**Os10g0140200, Alpha-mannosidase, Oryza sativa**

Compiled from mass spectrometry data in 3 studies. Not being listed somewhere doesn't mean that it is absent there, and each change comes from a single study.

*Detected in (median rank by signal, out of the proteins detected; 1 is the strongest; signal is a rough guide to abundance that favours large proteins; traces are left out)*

- leaf; #1200 of 7800 (3 studies, 750 to 2200)
- seed; #2600 of 6000 (1 study)

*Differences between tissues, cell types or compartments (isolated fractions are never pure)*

- Oryza sativa; seed vs leaf: 4.6× lower (n=3)